== carA Carbamoyl phosphate synthase small chain in Helicobacter pylori ==

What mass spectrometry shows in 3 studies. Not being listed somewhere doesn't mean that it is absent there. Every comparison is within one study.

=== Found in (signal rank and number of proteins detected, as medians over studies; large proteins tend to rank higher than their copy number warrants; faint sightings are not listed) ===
* cultured cells: #420 of 1100 (3 studies, 410 to 770)

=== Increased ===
* shaving supernatant of live Helicobacter pylori strain J99 cells | trypsin shaving vs no trypsin, 10 min, unfixed cells | 3.9x (n=4)
* shaving supernatant of live Helicobacter pylori strain J99 cells | trypsin shaving vs no trypsin, 20 min, unfixed cells | 5.2x (n=4)
* shaving supernatant of live Helicobacter pylori strain J99 cells | trypsin shaving vs no trypsin, 30 min, unfixed cells | 5.2x (n=4)
* shaving supernatant of live Helicobacter pylori strain J99 cells | trypsin shaving vs no trypsin, 10 min, PFA-fixed cells | 2.7x (n=4)
* shaving supernatant of live Helicobacter pylori strain J99 cells | trypsin shaving vs no trypsin, 30 min, PFA-fixed cells | 2.2x (n=4)